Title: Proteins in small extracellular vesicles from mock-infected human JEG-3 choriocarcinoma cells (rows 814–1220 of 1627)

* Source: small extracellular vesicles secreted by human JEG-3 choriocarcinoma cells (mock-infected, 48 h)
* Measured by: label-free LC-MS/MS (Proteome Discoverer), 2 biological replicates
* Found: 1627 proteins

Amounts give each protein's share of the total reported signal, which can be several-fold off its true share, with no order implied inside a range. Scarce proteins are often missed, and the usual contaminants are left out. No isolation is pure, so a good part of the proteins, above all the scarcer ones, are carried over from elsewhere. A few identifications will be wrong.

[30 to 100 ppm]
ACTA1 (Actin, alpha skeletal muscle) [P68133]; ACTR1A (Alpha-centractin) [P61163]; ADAM17 (Disintegrin and metalloproteinase domain-containing protein 17) [P78536]; ADSL (Adenylosuccinate lyase) [A0A7P0T9A7]; AFDN (Afadin) [J3KN01]; AIMP1 (Aminoacyl tRNA synthase complex-interacting multifunctional protein 1) [Q12904]; AIMP2 (Aminoacyl tRNA synthase complex-interacting multifunctional protein 2) [Q13155]; AKR7A2 (Aflatoxin B1 aldehyde reductase member 2) [O43488]; ALDH16A1 (Aldehyde dehydrogenase family 16 member A1) [Q8IZ83]; AMIGO2 (Amphoterin-induced protein 2) [Q86SJ2].
ANXA8 (Annexin A8) [P13928]; AP1G1 (AP-1 complex subunit gamma-1) [O43747]; AP2M1 (AP-2 complex subunit mu) [Q96CW1]; ARF4 (ADP-ribosylation factor 4) [C9JPM4]; ARPC3 (Actin-related protein 2/3 complex subunit 3) [O15145]; ARPC5 (Actin-related protein 2/3 complex subunit 5) [O15511]; ARPC5L (Actin-related protein 2/3 complex subunit 5-like protein) [Q9BPX5]; ASAH1 (Ceramidase) [A0A1B0GW68]; ATP5F1B (ATP synthase F(1) complex subunit beta, mitochondrial) [P06576]; ATP6V1C1 (V-type proton ATPase subunit C 1) [P21283].
ATRN (Attractin) [O75882]; ATXN2L (Ataxin-2-like protein) [Q8WWM7]; B4GALT4 (Beta-1,4-galactosyltransferase 4) [O60513]; B4GALT5 (Beta-1,4-galactosyltransferase 5) [O43286]; BAG6 (BCL2-associated athanogene 6) [A0A024RCR6]; BCCIP (BRCA2 and CDKN1A-interacting protein) [Q9P287]; BLMH (Bleomycin hydrolase) [Q13867]; BLVRB (Flavin reductase (NADPH)) [P30043]; BOLA2 (BolA-like protein 2) [Q9H3K6]; BROX (BRO1 domain-containing protein BROX) [Q5VW32].
BSG (Basigin) [P35613]; BTF3L4 (Transcription factor BTF3 homolog 4) [Q96K17]; C11orf54 (Ester hydrolase C11orf54) [Q9H0W9]; C1GALT1C1 (C1GALT1-specific chaperone 1) [Q96EU7]; CAPNS1 (Calpain small subunit 1) [P04632]; CAPRIN1 (Caprin-1) [Q14444]; CARM1 (Histone-arginine methyltransferase CARM1) [Q86X55]; CD2AP (CD2-associated protein) [Q9Y5K6]; CFD (Complement factor D) [P00746]; CFI (Complement factor I) [P05156].
CFL2 (Cofilin-2) [Q9Y281]; CHST14 (Carbohydrate sulfotransferase) [H0YN65]; CKMT1A (Creatine kinase U-type, mitochondrial) [P12532]; CLDN6 (Claudin-6) [P56747]; CLN5 (Bis(monoacylglycero)phosphate synthase CLN5) [O75503]; CMPK1 (UMP-CMP kinase) [P30085]; COL21A1 (Collagen alpha-1(XXI) chain) [F5GZK2]; COL3A1 (Collagen alpha-1(III) chain) [P02461]; COPS2 (COP9 signalosome complex subunit 2) [P61201]; COPS5 (COP9 signalosome complex subunit 5) [Q92905].
COPS8 (COP9 signalosome complex subunit 8) [E9PGT6]; COPZ1 (Coatomer subunit zeta-1) [P61923]; CORO1B (Coronin-1B) [Q9BR76]; CPSF6 (Cleavage and polyadenylation specificity factor subunit 6) [F8WJN3]; CPZ (Carboxypeptidase Z) [Q66K79]; CRK (Adapter molecule crk) [P46108]; CRKL (Crk-like protein) [P46109]; CTSH (Pro-cathepsin H) [P09668]; CUTA (Protein CutA) [O60888]; CYCS (Cytochrome c) [C9JFR7].
DAZAP1 (DAZ-associated protein 1) [Q96EP5]; DBI (Acyl-CoA-binding protein) [B8ZWD1]; DBNL (Drebrin-like protein) [Q9UJU6]; DCPS (m7GpppX diphosphatase) [Q96C86]; DDI2 (Protein DDI1 homolog 2) [Q5TDH0]; DDT (D-dopachrome decarboxylase) [J3KQ18]; DDX21 (Nucleolar RNA helicase 2) [Q9NR30]; DDX6 (Probable ATP-dependent RNA helicase DDX6) [P26196]; DEK (Protein DEK) [H0Y8X0]; DNAJA1 (DnaJ homolog subfamily A member 1) [P31689].
DNAJB1 (DnaJ homolog subfamily B member 1) [A0A7I2V3K7]; DNAJC8 (DnaJ homolog subfamily C member 8) [O75937]; DNM2 (Dynamin-2) [P50570]; DUSP3 (Dual specificity protein phosphatase 3) [P51452]; DYNLL2 (Dynein light chain 2, cytoplasmic) [Q96FJ2]; EDF1 (Endothelial differentiation-related factor 1) [O60869]; EEA1 (Early endosome antigen 1) [Q15075]; EFNA1 (Ephrin-A1) [P20827]; EFNB2 (Ephrin-B2) [P52799]; EIF2B2 (Translation initiation factor eIF2B subunit beta) [P49770].
EIF3D (Eukaryotic translation initiation factor 3 subunit D) [O15371]; EIF3H (Eukaryotic translation initiation factor 3 subunit H) [B3KS98]; EIF3I (Eukaryotic translation initiation factor 3 subunit I) [A0A7I2YQF8]; EIF3K (Eukaryotic translation initiation factor 3 subunit K) [Q9UBQ5]; EIF3M (Eukaryotic translation initiation factor 3 subunit M) [Q7L2H7]; EML2 (Echinoderm microtubule-associated protein-like 2) [C9JRL6]; EML4 (Echinoderm microtubule-associated protein-like 4) [Q9HC35]; ENDOU (Uridylate-specific endoribonuclease) [P21128]; EPB41L3 (Band 4.1-like protein 3) [A8K968]; EPHB3 (Ephrin type-B receptor 3) [P54753].
EPS15L1 (Epidermal growth factor receptor substrate 15-like 1) [M0R165]; ERH (Enhancer of rudimentary homolog) [P84090]; ERVFRD-1 (Syncytin-2) [P60508]; ESD (S-formylglutathione hydrolase) [U3KQT1]; FAM50A (Protein FAM50A) [Q14320]; FBLN5 (Fibulin-5) [G3V4U0]; FERMT2 (Fermitin family homolog 2) [A0A0U1RRM8]; FGFR4 (Fibroblast growth factor receptor) [J3KPQ0]; FLII (Protein flightless-1 homolog) [Q13045]; FTH1 (Ferritin) [G3V1D1].
GALNT6 (Polypeptide N-acetylgalactosaminyltransferase 6) [Q8NCL4]; GALNT7 (N-acetylgalactosaminyltransferase 7) [Q86SF2]; GDI1 (Rab GDP dissociation inhibitor alpha) [P31150]; GLA (Alpha-galactosidase) [A0A3B3IUC4]; GNAI1 (Guanine nucleotide-binding protein G(i) subunit alpha-1) [P63096]; GNE (Bifunctional UDP-N-acetylglucosamine 2-epimerase/N-acetylmannosamine kinase) [A0A7I2SU25]; GNPTG (N-acetylglucosamine-1-phosphotransferase subunit gamma) [A0A804HI41]; GOLPH3 (Golgi phosphoprotein 3) [Q9H4A6]; GORASP2 (Golgi reassembly-stacking protein 2) [Q9H8Y8]; GOT2 (Aspartate aminotransferase, mitochondrial) [P00505].
GXYLT1 (Glucoside xylosyltransferase 1) [Q4G148]; H1-5 (Histone H1.5) [P16401]; H3BN98 (40S ribosomal protein S15a); H3BNC9 (40S ribosomal protein S17); HAT1 (Histone acetyltransferase type B catalytic subunit) [O14929]; HCFC1 (Host cell factor 1) [P51610]; HDLBP (Vigilin) [Q00341]; HLA-G (HLA class I histocompatibility antigen, alpha chain G) [P17693]; HNRNPDL (Heterogeneous nuclear ribonucleoprotein D-like) [O14979]; HSPA13 (Heat shock 70 kDa protein 13) [P48723].
IDI1 (Isopentenyl-diphosphate Delta-isomerase 1) [Q13907]; IFI30 (Gamma-interferon-inducible lysosomal thiol reductase) [P13284]; IGFBP2 (Insulin-like growth factor-binding protein 2) [P18065]; IL1RAP (Interleukin-1 receptor accessory protein) [Q9NPH3]; INF2 (Inverted formin-2) [A0A6Q8PGN3]; ITGA6 (Integrin alpha-6) [A0A8C8KBL6]; ITGB1 (Integrin beta) [E7EUI6]; JPT2 (Jupiter microtubule associated homolog 2) [Q9H910]; KDM1A (Lysine-specific histone demethylase 1A) [O60341]; KPNA3 (Importin subunit alpha-4) [O00505].
LAMP2 (Lysosome-associated membrane glycoprotein 2) [P13473]; LARGE2 (LARGE xylosyl- and glucuronyltransferase 2) [E9PIZ2]; LASP1 (LIM and SH3 domain protein 1) [Q14847]; LGALS1 (Galectin-1) [P09382]; LRG1 (Leucine-rich alpha-2-glycoprotein) [P02750]; LRP2 (Low-density lipoprotein receptor-related protein 2) [P98164]; LRRC59 (Leucine-rich repeat-containing protein 59) [Q96AG4]; LRRFIP1 (Leucine-rich repeat flightless-interacting protein 1) [Q32MZ4]; MACROH2A1 (Core histone macro-H2A.1) [O75367]; MAN1A1 (Mannosyl-oligosaccharide 1,2-alpha-mannosidase IA) [P33908].
MAN1A2 (Mannosyl-oligosaccharide 1,2-alpha-mannosidase IB) [O60476]; MAN1B1 (alpha-1,2-Mannosidase) [A0A804HL61]; MAN2B1 (Lysosomal alpha-mannosidase) [O00754]; MAP1LC3B (Microtubule-associated protein 1 light chain 3 beta) [Q9GZQ8]; MAT2B (Methionine adenosyltransferase 2 subunit beta) [Q9NZL9]; MCFD2 (Multiple coagulation factor deficiency protein 2) [Q8NI22]; MCM2 (DNA replication licensing factor MCM2) [P49736]; MESD (LRP chaperone MESD) [Q14696]; MINPP1 (Multiple inositol polyphosphate phosphatase 1) [Q9UNW1]; MOB1B (MOB kinase activator 1B) [Q7L9L4].
MTPN (Myotrophin) [P58546]; MVD (Diphosphomevalonate decarboxylase) [P53602]; NAA15 (N-alpha-acetyltransferase 15, NatA auxiliary subunit) [Q9BXJ9]; NACA4P (Putative nascent polypeptide-associated complex subunit alpha-like protein) [Q9BZK3]; NAGLU (Alpha-N-acetylglucosaminidase) [P54802]; NAP1L4 (Nucleosome assembly protein 1-like 4) [Q99733]; NARS1 (Asparagine--tRNA ligase, cytoplasmic) [O43776]; NFYC (Nuclear transcription factor Y subunit gamma) [E9PI99]; NMT1 (Glycylpeptide N-tetradecanoyltransferase) [A0A7I2V539]; NOLC1 (Nucleolar and coiled-body phosphoprotein 1) [A0A0A0MRM9].
NOMO2 (BOS complex subunit NOMO2) [Q5JPE7]; NPLOC4 (Nuclear protein localization protein 4 homolog) [Q8TAT6]; NPPB (Natriuretic peptides B) [P16860]; NRBP1 (Nuclear receptor-binding protein) [Q9UHY1]; NRDC (Nardilysin) [O43847]; NRP2 (Neuropilin-2) [O60462]; NT5DC1 (5'-nucleotidase domain-containing protein 1) [Q5TFE4]; NUCKS1 (Nuclear ubiquitous casein and cyclin-dependent kinase substrate 1) [Q9H1E3]; NUMA1 (Nuclear mitotic apparatus protein 1) [Q14980]; OSBP (Oxysterol-binding protein 1) [P22059].
PAFAH1B2 (Platelet-activating factor acetylhydrolase IB subunit alpha2) [P68402]; PAFAH1B3 (Platelet-activating factor acetylhydrolase IB subunit alpha1) [Q15102]; PAK2 (Serine/threonine-protein kinase PAK 2) [Q13177]; PAM (Peptidyl-glycine alpha-amidating monooxygenase) [A0A8C8KD64]; PARP1 (Poly [ADP-ribose] polymerase 1) [P09874]; PARVA (Alpha-parvin) [Q9NVD7]; PAWR (PRKC apoptosis WT1 regulator protein) [Q96IZ0]; PCSK5 (Proprotein convertase subtilisin/kexin type 5) [Q92824]; PDCD6 (Programmed cell death protein 6) [O75340]; PDCL3 (Phosducin-like protein 3) [Q9H2J4].
PDXK (Pyridoxal kinase) [F2Z2Y4]; PFDN2 (Prefoldin subunit 2) [Q9UHV9]; PFDN4 (Prefoldin subunit 4) [E9PQY2]; PFDN6 (Prefoldin subunit 6) [O15212]; PGLYRP2 (N-acetylmuramoyl-L-alanine amidase) [Q96PD5]; PGP (Glycerol-3-phosphate phosphatase) [A6NDG6]; PICALM (Phosphatidylinositol-binding clathrin assembly protein) [Q13492]; PLA2G15 (Lysosomal phospholipase A and acyltransferase) [Q8NCC3]; PLBD1 (Phospholipase B-like 1) [Q6P4A8]; PLBD2 (Putative phospholipase B-like 2) [Q8NHP8].
PLCG1 (1-phosphatidylinositol 4,5-bisphosphate phosphodiesterase gamma-1) [P19174]; PLD3 (5'-3' exonuclease PLD3) [Q8IV08]; PLOD1 (Procollagen-lysine,2-oxoglutarate 5-dioxygenase 1) [Q02809]; PLOD3 (Multifunctional procollagen lysine hydroxylase and glycosyltransferase LH3) [O60568]; PLS1 (Plastin-1) [Q14651]; PLXNB2 (Plexin-B2) [O15031]; PPID (Peptidyl-prolyl cis-trans isomerase D) [Q08752]; PPM1G (Protein phosphatase 1G) [O15355]; PPP1CB (Serine/threonine-protein phosphatase PP1-beta catalytic subunit) [P62140]; PPP1R12A (Protein phosphatase 1 regulatory subunit 12A) [O14974].
PPP1R7 (Protein phosphatase 1 regulatory subunit 7) [H7C003]; PPP2R2A (Serine/threonine-protein phosphatase 2A 55 kDa regulatory subunit B alpha isoform) [P63151]; PPP2R5D (Serine/threonine-protein phosphatase 2A 56 kDa regulatory subunit delta isoform) [H0Y8C4]; PPP4C (Serine/threonine-protein phosphatase 4 catalytic subunit) [P60510]; PRCP (Lysosomal Pro-X carboxypeptidase) [P42785]; PRRC1 (Protein PRRC1) [Q96M27]; PSMC1 (26S proteasome regulatory subunit 4) [P62191]; PSMC5 (26S proteasome regulatory subunit 8) [P62195]; PSMC6 (26S proteasome regulatory subunit 10B) [A0A087X2I1]; PSMD1 (26S proteasome non-ATPase regulatory subunit 1) [Q99460].
PSMD14 (26S proteasome non-ATPase regulatory subunit 14) [O00487]; PSMD5 (26S proteasome non-ATPase regulatory subunit 5) [Q16401]; PSMD7 (26S proteasome non-ATPase regulatory subunit 7) [P51665]; PSMD8 (26S proteasome non-ATPase regulatory subunit 8) [P48556]; PSPC1 (Paraspeckle component 1) [Q8WXF1]; PTPA (Serine/threonine-protein phosphatase 2A activator) [Q15257]; PYM1 (Partner of Y14 and mago) [Q9BRP8]; QDPR (Dihydropteridine reductase) [P09417]; RAB2B (Ras-related protein Rab-2B) [A0A3B3ITL1]; RBM39 (RNA-binding protein 39) [G3XAC6].
RBM8A (RNA-binding protein 8A) [Q9Y5S9]; RCC1 (Regulator of chromosome condensation) [P18754]; RCN1 (Reticulocalbin-1) [Q15293]; RHOA (Transforming protein RhoA) [P61586]; RNPEP (Aminopeptidase B) [Q9H4A4]; RPA2 (Replication protein A 32 kDa subunit) [P15927]; RPL17 (60S ribosomal protein L17) [J3KRX5]; RPL18 (60S ribosomal protein L18) [H0YHA7]; RPL23 (Large ribosomal subunit protein uL14) [P62829]; RPL23A (60S ribosomal protein L23a) [K7EJV9].
RPL4 (Large ribosomal subunit protein uL4) [P36578]; RPL6 (Large ribosomal subunit protein eL6) [Q02878]; RPL7 (60S ribosomal protein L7) [A8MUD9]; RPL7A (Large ribosomal subunit protein eL8) [P62424]; RPS21 (Small ribosomal subunit protein eS21) [P63220]; RPS23 (Small ribosomal subunit protein uS12) [P62266]; RPS25 (Small ribosomal subunit protein eS25) [P62851]; RPS27 (Small ribosomal subunit protein eS27) [P42677]; RPS3A (40S ribosomal protein S3a) [D6RAT0]; RPS7 (Small ribosomal subunit protein eS7) [P62081].
RUVBL2 (RuvB-like 2) [Q9Y230]; S100A13 (Protein S100-A13) [Q99584]; SAFB (Scaffold attachment factor B1) [Q15424]; SERPINA3 (Alpha-1-antichymotrypsin) [P01011]; SERPINB6 (Serpin B6) [P35237]; SF3A2 (Splicing factor 3A subunit 2) [Q15428]; SF3B2 (Splicing factor 3B subunit 2) [E9PPJ0]; SLC2A3 (Solute carrier family 2, facilitated glucose transporter member 3) [P11169]; SNRPB (Small nuclear ribonucleoprotein-associated proteins B and B') [P14678]; SNRPD1 (Small nuclear ribonucleoprotein Sm D1) [P62314].
SNRPD2 (Small nuclear ribonucleoprotein Sm D2) [P62316]; SNRPE (Small nuclear ribonucleoprotein E) [P62304]; SNU13 (Ribonucloprotein) [A0A3B3IUA2]; SNX12 (Sorting nexin-12) [A0A087X0R6]; SRM (Spermidine synthase) [P19623]; SRRM1 (Serine/arginine repetitive matrix protein 1) [Q8IYB3]; SRSF2 (Serine/arginine-rich splicing factor 2) [J3KP15]; SSRP1 (FACT complex subunit SSRP1) [Q08945]; ST8SIA4 (CMP-N-acetylneuraminate-poly-alpha-2,8-sialyltransferase) [Q92187]; STX12 (Syntaxin-12) [Q86Y82].
STXBP1 (Syntaxin-binding protein 1) [P61764]; SUPT16H (FACT complex subunit SPT16) [Q9Y5B9]; TBCA (Tubulin-specific chaperone A) [O75347]; TBL1XR1 (F-box-like/WD repeat-containing protein TBL1XR1) [Q9BZK7]; TENM3 (Teneurin-3) [Q9P273]; TES (Testin) [Q9UGI8]; THOP1 (Thimet oligopeptidase) [P52888]; THUMPD1 (THUMP domain-containing protein 1) [Q9NXG2]; TIAL1 (Nucleolysin TIAR) [Q01085]; TMEM132A (Transmembrane protein 132A) [Q24JP5].
TMOD3 (Tropomodulin-3) [Q9NYL9]; TOM1 (Target of Myb1 membrane trafficking protein) [O60784]; TOP1 (DNA topoisomerase 1) [P11387]; TOR1B (Torsin-1B) [O14657]; TPD52 (Tumor protein D52) [P55327]; TPD52L2 (Tumor protein D54) [O43399]; TPR (Nucleoprotein TPR) [P12270]; TUBB6 (Tubulin beta-6 chain) [Q9BUF5]; TXNDC5 (Thioredoxin domain-containing protein 5) [Q8NBS9]; UBA2 (SUMO-activating enzyme subunit 2) [Q9UBT2].
UBE2G1 (Ubiquitin-conjugating enzyme E2 G1) [P62253]; UBE2M (NEDD8-conjugating enzyme Ubc12) [P61081]; UBFD1 (Ubiquitin domain-containing protein UBFD1) [O14562]; UBL4A (Ubiquitin-like protein 4A) [P11441]; UBQLN1 (Ubiquilin-1) [Q9UMX0]; UFC1 (Ubiquitin-fold modifier-conjugating enzyme 1) [Q9Y3C8]; UFD1 (Ubiquitin recognition factor in ER-associated degradation protein 1) [Q92890]; UFM1 (Ubiquitin-fold modifier 1) [P61960]; UNC45A (Protein unc-45 homolog A) [A0A1W2PNX8]; UPP1 (Uridine phosphorylase 1) [Q16831].
USP39 (Ubiquitin carboxyl-terminal hydrolase 39) [Q53GS9]; VBP1 (Prefoldin subunit 3) [P61758]; VEGFA (Vascular endothelial growth factor A) [A2A2V4]; VGF (Neurosecretory protein VGF) [O15240]; VPS29 (Vacuolar protein sorting-associated protein 29) [F8VXU5]; WDR5 (WD repeat-containing protein 5) [P61964]; WDR77 (Methylosome protein WDR77) [Q9BQA1]; YKT6 (Synaptobrevin homolog YKT6) [O15498]; YTHDF2 (YTH domain-containing family protein 2) [Q9Y5A9].

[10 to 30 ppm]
ACBD3 (Golgi resident protein GCP60) [Q9H3P7]; ACIN1 (Apoptotic chromatin condensation inducer in the nucleus) [Q9UKV3]; AHCYL1 (S-adenosylhomocysteine hydrolase-like protein 1) [O43865]; AIFM1 (Apoptosis-inducing factor 1, mitochondrial) [O95831]; ASNS (Asparagine synthetase [glutamine-hydrolyzing]) [P08243]; B3GNT2 (N-acetyllactosaminide beta-1,3-N-acetylglucosaminyltransferase 2) [Q9NY97]; CA12 (Carbonic anhydrase) [B3KUB4]; CAPZA2 (F-actin-capping protein subunit alpha-2) [P47755]; CBX5 (Chromobox protein homolog 5) [P45973]; CCAR1 (Cell division cycle and apoptosis regulator protein 1) [A0A0C4DGG8]; CD9 (CD9 antigen) [A0A7I2V3T0]; CDK5RAP3 (CDK5 regulatory subunit-associated protein 3) [J3QL86]; CIAO1 (Probable cytosolic iron-sulfur protein assembly protein CIAO1) [O76071]; CKAP5 (Cytoskeleton-associated protein 5) [Q14008]; COPS6 (COP9 signalosome complex subunit 6) [E7EM64]; CSTF2 (Cleavage stimulation factor subunit 2) [P33240]; CSTF3 (Cleavage stimulation factor subunit 3) [Q12996]; CUL3 (Cullin-3) [Q13618]; CYB5R2 (NADH-cytochrome b5 reductase 2) [Q6BCY4]; DNAJA2 (DnaJ homolog subfamily A member 2) [O60884]; DNAJB9 (DnaJ homolog subfamily B member 9) [Q9UBS3]; DPYSL2 (Dihydropyrimidinase-related protein 2) [Q16555]; DYNLRB1 (Dynein light chain roadblock-type 1) [B1AKR6]; ENG (Endoglin) [P17813]; EPCAM (Epithelial cell adhesion molecule) [P16422]; EPS15 (Epidermal growth factor receptor substrate 15) [P42566]; ERO1A (ERO1-like protein alpha) [Q96HE7].
EXT2 (Exostosin-2) [A0A804HJW9]; FAM3C (Protein FAM3C) [Q92520]; FBXO22 (F-box only protein 22) [Q8NEZ5]; FKBP2 (Peptidyl-prolyl cis-trans isomerase FKBP2) [P26885]; FTL (Ferritin light chain) [P02792]; FUS (RNA-binding protein FUS) [P35637]; GALNT2 (Polypeptide N-acetylgalactosaminyltransferase 2) [Q10471]; HMBS (Hydroxymethylbilane synthase) [F5H345]; HNRNPH3 (Heterogeneous nuclear ribonucleoprotein H3) [P31942]; IGF2BP3 (Insulin-like growth factor 2 mRNA-binding protein 3) [O00425]; IMPA2 (Inositol monophosphatase 2) [O14732]; IMPDH2 (Inosine-5'-monophosphate dehydrogenase) [A0A7I2YQK5]; IST1 (IST1 homolog) [P53990]; KYAT3 (Kynurenine--oxoglutarate transaminase 3) [Q6YP21]; LIN28A (Protein lin-28 homolog A) [Q9H9Z2]; LSM12 (Protein LSM12 homolog) [K7ELG9]; LYPD3 (Ly6/PLAUR domain-containing protein 3) [O95274]; LYPLA2 (Acyl-protein thioesterase 2) [O95372]; MAP2K1 (Dual specificity mitogen-activated protein kinase kinase 1) [Q02750]; MCM3 (DNA replication licensing factor MCM3) [P25205]; MCM7 (DNA replication licensing factor MCM7) [P33993]; MEMO1 (Protein MEMO1) [Q9Y316]; MPST (3-mercaptopyruvate sulfurtransferase) [P25325]; MVB12A (Multivesicular body subunit 12A) [Q96EY5]; NAA25 (N-alpha-acetyltransferase 25, NatB auxiliary subunit) [Q14CX7]; NAA50 (N-alpha-acetyltransferase 50) [E7EQ69]; NAE1 (NEDD8-activating enzyme E1 regulatory subunit) [Q13564].
NECTIN2 (Nectin-2) [Q92692]; NHLRC3 (NHL repeat-containing protein 3) [Q5JS37]; NLN (Neurolysin, mitochondrial) [Q9BYT8]; NUDT16 (U8 snoRNA-decapping enzyme) [Q96DE0]; NUDT9 (ADP-ribose pyrophosphatase, mitochondrial) [Q9BW91]; OLFML1 (Olfactomedin-like protein 1) [Q6UWY5]; OSBPL9 (Oxysterol-binding protein-related protein 9) [Q96SU4]; PAF1 (RNA polymerase II-associated factor 1 homolog) [Q8N7H5]; PAXX (Protein PAXX) [Q9BUH6]; PCNP (PEST proteolytic signal-containing nuclear protein) [Q8WW12]; PDAP1 (28 kDa heat- and acid-stable phosphoprotein) [Q13442]; PFDN5 (Prefoldin subunit 5) [Q99471]; PIN4 (Peptidyl-prolyl cis-trans isomerase NIMA-interacting 4) [Q9Y237]; PITHD1 (PITH domain-containing protein 1) [Q9GZP4]; PLIN3 (Perilipin-3) [O60664]; PON1 (Serum paraoxonase/arylesterase 1) [P27169]; PPME1 (Protein phosphatase methylesterase 1) [Q9Y570]; PPP6R3 (Serine/threonine-protein phosphatase 6 regulatory subunit 3) [H7BXH2]; PROS1 (Vitamin K-dependent protein S) [P07225]; PRPF4 (U4/U6 small nuclear ribonucleoprotein Prp4) [O43172]; PSMG1 (Proteasome assembly chaperone 1) [O95456]; PTPRK (Protein-tyrosine-phosphatase) [E9PGC5]; RAB14 (Ras-related protein Rab-14) [X6RFL8]; RAB5C (Ras-related protein Rab-5C) [P51148]; RBBP7 (Histone-binding protein RBBP7) [E9PC52]; RNASET2 (Ribonuclease T2) [D6RHI9]; RPA3 (Replication protein A 14 kDa subunit) [P35244].
RPL27A (60S ribosomal protein L27a) [E9PLL6]; RPL3 (Large ribosomal subunit protein uL3) [P39023]; SCP2 (Sterol carrier protein 2) [H0YF61]; SCPEP1 (Retinoid-inducible serine carboxypeptidase) [Q9HB40]; SEPTIN6 (Septin-6) [Q14141]; SH3PXD2B (SH3 and PX domain-containing protein 2B) [A1X283]; SHTN1 (Shootin-1) [A0MZ66]; SLC2A1 (Solute carrier family 2, facilitated glucose transporter member 1) [P11166]; SNRPF (Small nuclear ribonucleoprotein F) [P62306]; SRP14 (Signal recognition particle 14 kDa protein) [P37108]; SRP68 (Signal recognition particle subunit SRP68) [Q9UHB9]; SRSF3 (Serine/arginine-rich-splicing factor 3) [A0A087X2D0]; STK24 (Serine/threonine-protein kinase 24) [Q9Y6E0]; SUMF2 (Inactive C-alpha-formylglycine-generating enzyme 2) [A0A494C1B1]; TLE1 (Transducin-like enhancer protein 1) [Q04724]; TMED7 (Transmembrane emp24 domain-containing protein 7) [Q9Y3B3]; TMF1 (TATA element modulatory factor) [P82094]; TRAP1 (Heat shock protein 75 kDa, mitochondrial) [I3L239]; TRIM33 (E3 ubiquitin-protein ligase TRIM33) [Q9UPN9]; TSNAX (Translin-associated protein X) [Q99598]; TTC1 (Tetratricopeptide repeat protein 1) [A0A804HIB8]; TWF1 (Twinfilin-1) [Q12792]; UBE2T (Ubiquitin-conjugating enzyme E2 T) [Q9NPD8]; UPF1 (Regulator of nonsense transcripts 1) [Q92900]; UROD (Uroporphyrinogen decarboxylase) [P06132]; USP10 (Ubiquitin carboxyl-terminal hydrolase 10) [Q14694]; USP7 (Ubiquitin carboxyl-terminal hydrolase 7) [Q93009].